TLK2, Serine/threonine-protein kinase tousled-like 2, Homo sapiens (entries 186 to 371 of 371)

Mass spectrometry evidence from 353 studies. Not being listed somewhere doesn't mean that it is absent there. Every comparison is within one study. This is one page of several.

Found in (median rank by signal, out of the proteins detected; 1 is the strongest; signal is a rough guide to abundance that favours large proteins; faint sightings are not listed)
- LPS141 cells  rank 4000 of 6600 (1 study)
- OCI-AML5 cells  rank 3800 of 5900 (1 study)
- WM239A cells  rank 4200 of 7200 (1 study)
- embryoid bodies  rank 4200 of 7200 (1 study)
- HaCaT cells  rank 4500 of 8400 (3 studies, 3900 to 6200)
- 1BR3-hTERT cells  rank 4300 of 7400 (1 study)
- HFFF2 cells (Homo sapiens with Human betaherpesvirus 5)  rank 4100 of 6800 (1 study)
- double-positive cells  rank 3800 of 5800 (1 study)
- skin fibroblasts  rank 4300 of 7300 (2 studies, 3500 to 5100)
- U-937 cells  rank 4000 of 6400 (3 studies, 3300 to 5000)
- HPAC cells  rank 3900 of 6100 (1 study)
- LNCaP cells  rank 4400 of 7700 (2 studies, 3700 to 5100)
- JJN-3 cells  rank 4600 of 8400 (1 study)
- TT cells  rank 4500 of 8100 (1 study)
- HaCaT cells (Homo sapiens with Human alphaherpesvirus 1)  rank 3800 of 5800 (1 study)
- U1 cells (Homo sapiens with Human immunodeficiency virus 1)  rank 4000 of 6400 (1 study)
- HEL92.1.7 cells  rank 3800 of 5800 (1 study)
- GSC456 glioblastoma stem cells  rank 4200 of 7000 (1 study)
- colorectal cancer organoids  rank 4100 of 6400 (1 study)
- HepG2 cells  rank 4500 of 7800 (7 studies, 3100 to 5900)
- neural progenitor cells  rank 4100 of 6500 (2 studies, 3900 to 4300)
- A549-ACE2 cells (Homo sapiens with Severe acute respiratory syndrome coronavirus 2)  rank 4100 of 6300 (1 study)
- SNU-C5 cells  rank 4600 of 8000 (1 study)
- BLM cells  rank 4500 of 7700 (1 study)
- SNU-C5 cells (Homo sapiens with Escherichia coli)  rank 4900 of 9100 (1 study)
- germinal vesicle oocytes  rank 4000 of 6000 (1 study)
- OVCAR-3 cells  rank 4800 of 8700 (2 studies, 4000 to 5600)
- Hs 578T cells  rank 3800 of 5500 (1 study)
- medulloblastoma  rank 4600 of 7700 (2 studies, 4400 to 4800)
- HT-29 cells  rank 4500 of 7500 (3 studies, 4200 to 5600)
- induced pluripotent stem cells  rank 4600 of 7800 (10 studies, middle half 4000 to 4800)
- pancreatic neuroendocrine neoplasm  rank 4400 of 7000 (1 study)
- OV231 cells  rank 4500 of 7200 (1 study)
- cardiac organoids  rank 4300 of 6600 (1 study)
- SW1463 cells  rank 4900 of 8600 (1 study)
- A431 cells  rank 4800 of 8000 (2 studies, 4400 to 5100)
- MDA-MB-468 cells  rank 5600 of 11000 (1 study)
- HFFF2 cells  rank 4400 of 6700 (1 study)
- MOLM-13 cells  rank 4700 of 7600 (2 studies, 3900 to 5500)
- LS180 cells  rank 5600 of 11000 (1 study)
- VL-17A cells  rank 4200 of 6100 (1 study)
- AsPC-1 cells  rank 4400 of 6700 (1 study)
- A549-ACE2 cells  rank 4300 of 6300 (1 study)
- 1321N1 cells  rank 5700 of 11000 (1 study)
- cultured cancer cells  rank 5000 of 8300 (1 study)
- glioma stem cells  rank 5100 of 8500 (2 studies, 3500 to 6600)
- BT-20 cells  rank 4900 of 8100 (1 study)
- NCI-H929 cells  rank 5100 of 8500 (1 study)
- urothelial cells (Homo sapiens with BK polyomavirus)  rank 4800 of 7500 (1 study)
- fibroblasts (Homo sapiens with human cytomegalovirus)  rank 4500 of 6600 (1 study)
- SK-MEL-2 cells  rank 5000 of 8000 (1 study)
- iPSC-derived neural cells  rank 5100 of 8300 (1 study)
- urothelial cells  rank 4900 of 7500 (1 study)
- iPSC-derived astrocytes (Homo sapiens with JC polyomavirus)  rank 4900 of 7600 (1 study)
- renal proximal tubular epithelial cells  rank 4900 of 7500 (1 study)
- DLD-1 cells  rank 5400 of 8900 (3 studies, 1800 to 6200)
- SK-MEL-147 cells  rank 5100 of 8000 (1 study)
- QBI-293 cells  rank 4800 of 7000 (1 study)
- fibroblasts (Homo sapiens with Human betaherpesvirus 5)  rank 4800 of 6900 (1 study)
- LP-1 cells  rank 5200 of 8100 (1 study)
- HFFF-TERT fibroblasts (Homo sapiens with Human betaherpesvirus 5)  rank 5100 of 7800 (1 study)
- renal proximal tubular epithelial cells (Homo sapiens with BK polyomavirus)  rank 5100 of 7500 (1 study)
- lung  rank 5800 of 9800 (2 studies, 5500 to 6100)
- LS1034 cells  rank 5200 of 7900 (1 study)
- iPSC-derived neuronal cells  rank 5200 of 7600 (1 study)
- HMy2.C1R cells  rank 5300 of 7700 (1 study)
- T-REx-293 cells  rank 5800 of 8900 (1 study)
- MCF10A cells  rank 5700 of 8400 (2 studies, 5100 to 6300)
- OPM-2 cells  rank 5700 of 8100 (1 study)

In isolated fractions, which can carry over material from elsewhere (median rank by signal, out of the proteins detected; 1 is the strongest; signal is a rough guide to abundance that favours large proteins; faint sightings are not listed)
- HEK293F cells, nucleus  rank 1400 of 5100 (1 study)
- HEK293T cells, microsomes  rank 1700 of 6400 (1 study)

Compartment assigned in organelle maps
- nucleus  U2OS cells, NCI-H1568 cells, NCI-H1975 cells, NCI-H2009 cells, NCI-H727 cells, Flp-In 293 cells, HEK293 cells, SGBS preadipocytes, iNeurons, CFBE41o- cells
- nucleosol  HCC827 cells, MCF7 cells, NCI-H322 cells

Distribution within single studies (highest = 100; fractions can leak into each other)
- MCF7 cells 100, LCC2 cells 66, HCC1187 cells 50, HCC1954 cells 50, down to SK-BR-3 cells 31
- MCF7 cells 100, MDA-MB-157 cells 53, CAL-51 cells 47, T47D cells 44, down to HCC1419 cells 36
- MM6 cells 100, ME-1 cells 71, RS4;11 cells 68, Kasumi-1 cells 68, down to MV4-11 cells 34
- HEK293T cells 100, HCT116 cells 96, U2OS cells 95, RPE1 cells 52
- MCF7 cells 100, Jurkat cells 46, LPS141 cells 41, K562 cells 36, down to NCI-H1975 cells 15
- fractions of HEK293T cells: whole 100, microsomes 59, REEP5-positive ER membrane vesicles 39

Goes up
- IFN-beta deltaS13 10x vs mock, in human A549 lung epithelial cells carrying an ISG15-promoter Renilla reporter (AIR cells): 1.6x (n=3)
- differentiated cells vs stem cells, in differentiated epithelial cells of human colon organoids grown in vitro vs stem cells of human colon organoids grown in vitro: 1.5x (n=3)
- rosiglitazone vs solvent control, in adipocytes differentiated in culture from stromal vascular fraction cells of human subcutaneous adipose tissue: 1.8x (n=7)
- day 1 vs day 0 of neuronal differentiation, in H9 human embryonic stem cells differentiating into induced neurons by NGN2 induction: 1.3x (n=2)
- day 2 vs day 0 of neuronal differentiation, in H9 human embryonic stem cells differentiating into induced neurons by NGN2 induction: 1.4x (n=2)
- day 4 vs day 0 of neuronal differentiation, in H9 human embryonic stem cells differentiating into induced neurons by NGN2 induction: 1.7x (n=2)
- day 6 vs day 0 of neuronal differentiation, in H9 human embryonic stem cells differentiating into induced neurons by NGN2 induction: 1.9x (n=2); this study has 3 more such comparisons
- day 4 of differentiation vs day 0 iPSCs, in human Ff-I01 iPSCs differentiated into hepatocyte-like cells in 2D culture: 1.4x (n=2)
- co-culture with neural progenitor cells vs spheroids alone, in human MCF-7 breast cancer cells FACS-sorted from 3D spheroids: 1.3x (n=4)
- STARD7 shRNA knockdown vs control shRNA, in human MCF7 breast cancer cells: 1.7x (n=3)
- 5 uM brequinar (7 days) vs DMSO, in human PaTu-8902 pancreatic cancer cells: 1.7x (n=3)
- differentiated vs undifferentiated, wild type, in human SH-SY5Y neuroblastoma cells: 1.8x (n=3)
- SW620 vs SW480 cells, in human SW620 colorectal adenocarcinoma cells vs human SW480 colorectal adenocarcinoma cells: 1.3x (n=3)

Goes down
- TGS1 knockdown vs control shRNA, in human acute myeloid leukaemia cells: 1.5x (n=3)
- cortical organoids (IDMA medium) vs undifferentiated iPSCs, in 10-week cortical organoids differentiated from human induced pluripotent stem cells vs human induced pluripotent stem cells (UCLiOO017-A-1 line): 3x (n=3)
- cortical organoids (BrainPhys medium) vs undifferentiated iPSCs, in 10-week cortical organoids differentiated from human induced pluripotent stem cells vs human induced pluripotent stem cells (UCLiOO017-A-1 line): 5.2x (n=3)
- 120 days of differentiation vs undifferentiated stem cells, in human neocortex-derived neuroepithelial stem cell cultures: 1.6x (n=2)
- doxycycline-induced EWSR1-FLI1 knockdown vs untreated, in human EW-7 Ewing sarcoma cells with doxycycline-inducible EWSR1-FLI1 shRNA: 1.6x (n=3)
- 5 µM FRB44 vs untreated, in patient-derived GNS166 glioma stem cells cultured as adherent neural stem cell cultures: 2x (n=4)
- 5 µM FRB56 vs untreated, in patient-derived GNS166 glioma stem cells cultured as adherent neural stem cell cultures: 1.7x (n=4)
- cPDS vs untreated, in human HEK293T cells: 1.5x (n=5)
- serum starvation (0.01% FBS, 1 day) vs complete medium, in proliferative early-passage human IMR90 lung fibroblasts: 1.5x (n=3)
- induced hepatocytes vs iPSCs, both control, in induced hepatocytes differentiated from human iPSCs in culture vs human induced pluripotent stem cells: 3.1x (n=5)
- ATG12 knockout vs wild type, in day-12 induced neurons derived from human H9 embryonic stem cells: 1.3x (n=3)
- day 60 vs day 5 of maturation, wild type, in human iPSC-derived cardiomyocytes: quantified only in WT day 5 (n=3)
- day 60 vs day 5 of maturation, cTnC D65A mutant, in human iPSC-derived cardiomyocytes: quantified only in D65A day 5 (n=3)
- day 17 of differentiation vs day 0, in human induced pluripotent stem cells differentiated into keratinocytes in culture: 2x (n=5)
- day 5 vs day 3 of doxycycline-induced NGN3 differentiation, in human NGN3-inducible iPSC-derived neurons (NGN3m line) differentiated in culture: quantified only in Day 3 (n=3)
- day 13 of differentiation vs day 0 iPSCs, in human Ff-I01 iPSCs differentiated into hepatocyte-like cells in 2D culture: 1.6x (n=3)
- day 17 of differentiation vs day 0 iPSCs, in human Ff-I01 iPSCs differentiated into hepatocyte-like cells in 2D culture: 3x (n=2)
- day 21 of differentiation vs day 0 iPSCs, in human Ff-I01 iPSCs differentiated into hepatocyte-like cells in 2D culture: 2.3x (n=3)
- palbociclib (7 days) vs DMSO, in serum-containing medium, in human MDA-MB-231 breast cancer cells: 1.6x (n=2)
- palbociclib (7 days) vs DMSO, serum-free medium for the last 24 h, in human MDA-MB-231 breast cancer cells: 1.6x (n=3)
- radioresistant vs parental (radiosensitive), in human MDA-MB-231 triple-negative breast cancer cells: 1.9x (n=3)
- day 59 duct-like organoids vs day 13 pancreatic progenitors, in pancreatic cells differentiated in vitro from human embryonic stem cell line HUES8: 1.5x (n=3)
- 5 uM brequinar (24 h) vs DMSO, in human PaTu-8988T pancreatic cancer cells: 1.4x (n=3)
- day 8 vs day 0 of neuronal induction, 2D culture, in human ReNcell neural stem cells differentiated into neurons: 1.4x (n=2)
- day 18 vs day 0 of neuronal induction, 2D culture, in human ReNcell neural stem cells differentiated into neurons: 1.8x (n=2)
- day 8 vs day 0 of neuronal induction, 3D culture, in human ReNcell neural stem cells differentiated into neurons: 1.4x (n=2)
- day 18 vs day 0 of neuronal induction, 3D culture, in human ReNcell neural stem cells differentiated into neurons: 1.5x (n=2)
- FT671 vs DMSO, undifferentiated, in human SH-SY5Y neuroblastoma cells: 2.4x (n=3)
- differentiation for 10 days vs undifferentiated, wild type, in human SH-SY5Y neuroblastoma cells: 1.6x (n=3)
- PMA-differentiated M0 macrophages vs undifferentiated THP-1 monocytes, in PMA-differentiated human THP-1 macrophages vs human THP-1 cells: 1.7x (n=3)
- temozolomide for 6 days vs untreated, in human U251 glioblastoma cells under continuous temozolomide treatment: 1.6x (n=5)
- H2O2 (60 min) vs untreated, in chromatin fraction of human U2OS cells: 2.1x (n=4)

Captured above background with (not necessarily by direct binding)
- BRD9-TurboID vs mCherry-TurboID control, in streptavidin pull-downs of biotinylated proteins from human A549 cells expressing BRD9-TurboID vs streptavidin pull-downs of biotinylated proteins from human A549 cells expressing mCherry-TurboID: 3.7x (n=3)
- BirA*-TLK2 pull-down vs BirA* alone, in streptavidin pull-downs of biotinylated proteins from human AD-293 cells transiently expressing BirA* fusions, grown with biotin: 290x (n=9)
- BirA*-TLK1 pull-down vs BirA* alone, in streptavidin pull-downs of biotinylated proteins from human AD-293 cells transiently expressing BirA* fusions, grown with biotin: 130x (n=3)
- BirA*-ARGLU1 pull-down vs BirA* alone, both vehicle-treated, in BioID streptavidin pull-downs of BirA*-ARGLU1 from human Flp-In T-REx 293 cells vs streptavidin pull-downs of BirA* control from human Flp-In T-REx 293 cells: quantified only in ARGLU1 vehicle (n=2)
- IQGAP3 promoter region 1 DNA pull-down vs control pull-down, in biotinylated DNA pull-downs from nuclear extracts of human glioblastoma stem cells: quantified only in promoter region 1 (n=2)
- IQGAP3 promoter region 2 DNA pull-down vs control pull-down, in biotinylated DNA pull-downs from nuclear extracts of human glioblastoma stem cells: quantified only in promoter region 2 (n=2)
- EdU-biotin nascent DNA pull-down vs no biotin-azide control, in nascent DNA iPOND pull-downs from human HCT116 cells: quantified only in untreated (n=3)
- EGFP-MAST1 truncation mast168 pull-down vs EGFP alone, in GFP-Trap pull-downs from human HEK293 cells overexpressing EGFP-tagged constructs: 8.8x (n=3)
- anti-CCT3 IP vs mock IgG IP, nuclear fraction, in pull-downs from the nuclear fraction of DSP-crosslinked human HEK293-F cells: quantified only in nucleus CCT3 (n=4)
- MAFG miniTurbo pull-down (DMSO) vs NLS-miniTurbo control, in streptavidin pull-downs of biotinylated proteins from human HEK293T cells expressing miniTurbo fusions: quantified only in MAFG DMSO (n=2)
- ERα-Flag BAR without doxycycline vs with doxycycline (ERα-Flag silenced), in anti-Flag BAR pull-downs from human MCF7-Tet-Off cells with inducible ERα-Flag: 4.4x (n=3)
- TRIM24 pull-down vs IgG, in RIME pull-downs from human MCF-7 cells: 3.6x (n=4)
- anti-ER pull-down vs rabbit IgG, both Nutlin-treated, in RIME pull-downs from human MCF7 cells: quantified only in ER Nutlin (n=4)
- IRF9-TurboID vs TurboID-GFP, both with IFN-α2 for 20 min, in streptavidin pull-downs of biotinylated proteins from human MRC-5/hTERT lung fibroblasts expressing TurboID fusions: 4.2x (n=3)
- XO44 probe vs no probe, in XO44 probe pull-downs from human MV4-11 cells: quantified only in Probe only (n=2)
- 1 µM XO44 probe vs no probe (DMSO only), in XO44 probe pull-downs from human MV4-11 cells: quantified only in Probe only (n=2)
- TurboID-PML wild type vs TurboID alone, in streptavidin pull-downs from human U2OS cell lines stably expressing TurboID constructs: quantified only in PML WT (n=3)
- TurboID-PML 3MAS mutant vs TurboID alone, in streptavidin pull-downs from human U2OS cell lines stably expressing TurboID constructs: quantified only in PML 3MAS (n=3)
- TurboID-PML wild type vs TurboID alone, both with arsenic trioxide, in streptavidin pull-downs from human U2OS cell lines stably expressing TurboID constructs: quantified only in PML WT ATO (n=3)
- myc-BirA*-TLE3 proximity labelling vs myc-BirA* alone, in streptavidin pull-downs from human U2OS cells expressing myc-BirA* constructs: quantified only in TLE3 bait (n=2)
- TurboID-TAp53β pull-down vs TurboID alone, in streptavidin pull-downs from human U2OS Flp-In T-REx cells expressing TurboID fusions, induced with tetracycline for 24 h: 3x (n=3)
- TurboID-Δ133p53β pull-down vs TurboID alone, in streptavidin pull-downs from human U2OS Flp-In T-REx cells expressing TurboID fusions, induced with tetracycline for 24 h: 2.3x (n=3)

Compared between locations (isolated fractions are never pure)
- foreskin fibroblasts vs HS980 embryonic stem cells, in Homo sapiens: 1.3x lower (n=3)
- nuclear fraction vs cytoplasmic fraction, in Homo sapiens HEK293F cells: 5.4x higher (n=4)
- microsomes vs cell lysate, in human HEK293T cells expressing cleavable epitope-tagged REEP5: 1.8x lower (n=3)
- microsomes vs cell lysate, in human HEK293T cells expressing cleavable epitope-tagged SEC61b: 1.6x lower (n=3)

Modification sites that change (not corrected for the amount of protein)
- K509 acetylation (Q86UE8): MS-275 (3 µM, 24 h) vs untreated, in human HAP1 cells: 1.3x lower (n=3)
- S110 phosphorylation (Q86UE8): 10% serum (10 min) vs untreated, in human BT-474 cells: 23x lower (n=4)
- S110 and/or S117 phosphorylation (Q86UE8): vvDD-IL2 vaccinia virus infection vs mock, in human PANC-1 pancreatic carcinoma cells: 2x higher (n=4)
- S111 phosphorylation (Q86UE8): vvDD-IL2 vaccinia virus infection vs mock, in human PANC-1 pancreatic carcinoma cells: 1.4x higher (n=4)
- S115 phosphorylation (Q86UE8): orthochromatic stage vs polychromatophilic stage, in FACS-sorted erythroid cells from in vitro differentiation of human CD34+ hematopoietic stem and progenitor cells: 1.8x higher (n=4)
- S115 phosphorylation (Q86UE8): 10% serum (10 min) vs untreated, in human ML-1 cells: 19x higher (n=4)
- S117 phosphorylation (Q86UE8): 10% serum (10 min) vs untreated, in human ML-1 cells: 18x higher (n=4)
- S134 phosphorylation (Q86UE8): 10% serum (10 min) vs untreated, in human HaCaT cells: 9.9x higher (n=4)
- S134 phosphorylation (Q86UE8): vvDD-IL2 vaccinia virus infection vs mock, in human PANC-1 pancreatic carcinoma cells: 1.7x higher (n=4)
- S134 phosphorylation (Q86UE8): 4 days vs 0 min of differentiation, in human pluripotent stem cells differentiating into cerebral organoids: 1.8x higher (n=4)
- S134 phosphorylation (Q86UE8): 8 days vs 0 min of differentiation, in human pluripotent stem cells differentiating into cerebral organoids: 1.8x higher (n=4)
- S26 phosphorylation (Q86UE8): Salmonella infection (30 min) vs uninfected, in human HCT116 cells: 1.6x lower (n=3)
- S35 and/or S38 and/or S41 phosphorylation (Q86UE8): vvDD-IL2 vaccinia virus infection vs mock, in human PANC-1 pancreatic carcinoma cells: 1.6x higher (n=4)
- S44 phosphorylation (Q86UE8): cisplatin for 24 h vs untreated, V5-CT45 cells, in human OVCAR5 ovarian cancer cells: 3.8x higher (n=4)
- S44 phosphorylation (Q86UE8): additional 10% serum (10 min) vs untreated, in human SU-DHL-4 cells: 7.7x lower (n=4)
- S46 phosphorylation (Q86UE8): 10% serum (10 min) vs untreated, in human ML-1 cells: 31x lower (n=4)
- S46 phosphorylation (Q86UE8): cisplatin for 24 h vs untreated, V5-CT45 cells, in human OVCAR5 ovarian cancer cells: 2.3x higher (n=4)
- S73 phosphorylation (Q86UE8): 10% serum (10 min) vs untreated, in human HaCaT cells: 2.2x higher (n=4)
- S73 phosphorylation (Q86UE8): vvDD-IL2 vaccinia virus infection vs mock, in human PANC-1 pancreatic carcinoma cells: 1.5x higher (n=4)
- S73 phosphorylation (Q86UE8): DYRK1A(WT)-SFB overexpression vs parental, in human RPE-1 retinal pigment epithelial cells: 2.8x lower (n=4)
- S73 phosphorylation (Q86UE8): kinase-dead DYRK1A(K188R)-SFB vs wild-type DYRK1A-SFB overexpression, in human RPE-1 retinal pigment epithelial cells: 3.2x higher (n=4)
- S73 phosphorylation (Q86UE8): 4 days vs 0 min of differentiation, in human pluripotent stem cells differentiating into cerebral organoids: 2.2x higher (n=4)
- S73 phosphorylation (Q86UE8): 8 days vs 0 min of differentiation, in human pluripotent stem cells differentiating into cerebral organoids: 2.2x higher (n=4)
- S769 phosphorylation (Q86UE8): vvDD-IL2 vaccinia virus infection vs mock, in human PANC-1 pancreatic carcinoma cells: 1.4x higher (n=4)
- S94 phosphorylation (Q86UE8): DYRK1A(WT)-SFB overexpression vs parental, in human RPE-1 retinal pigment epithelial cells: 2.7x lower (n=4)
- S94 phosphorylation (Q86UE8): kinase-dead DYRK1A(K188R)-SFB vs wild-type DYRK1A-SFB overexpression, in human RPE-1 retinal pigment epithelial cells: 1.9x higher (n=4)
- S99 phosphorylation (Q86UE8): activation for 6 h vs unstimulated, in human Jurkat T cells: 1.8x lower (n=3)
- S99 phosphorylation (Q86UE8): activation for 18 h vs unstimulated, in human Jurkat T cells: 1.7x lower (n=3)
- S99 phosphorylation (Q86UE8): MRTX1257 (24 h) vs DMSO, in human MIA PaCa-2 pancreatic cancer cells: 1.4x lower (n=4)
- S99 phosphorylation (Q86UE8): okadaic acid vs untreated, in human retinal pigment epithelial cells: 1.3x lower (n=3)
- T52 phosphorylation (Q86UE8): MRTX1257 (24 h) vs DMSO, in human NCI-H358 lung cancer cells: 2.2x lower (n=4)
- T72 phosphorylation (Q86UE8): USP7 inhibitor (2 h) vs untreated, in human retinal pigment epithelial cells: 1.4x higher (n=3)
- T72 phosphorylation (Q86UE8): okadaic acid vs untreated, in human retinal pigment epithelial cells: 2.2x higher (n=3)
- T78 phosphorylation (Q86UE8): MRTX1257 (24 h) vs DMSO, in human NCI-H358 lung cancer cells: 1.3x lower (n=4)
- T78 phosphorylation (Q86UE8): vvDD-IL2 vaccinia virus infection vs mock, in human PANC-1 pancreatic carcinoma cells: 1.4x lower (n=4)
- T78 phosphorylation (Q86UE8): LB-100 (4 µM, 12 h) vs untreated, in human SW-480 colorectal adenocarcinoma cells: 2.8x higher (n=4)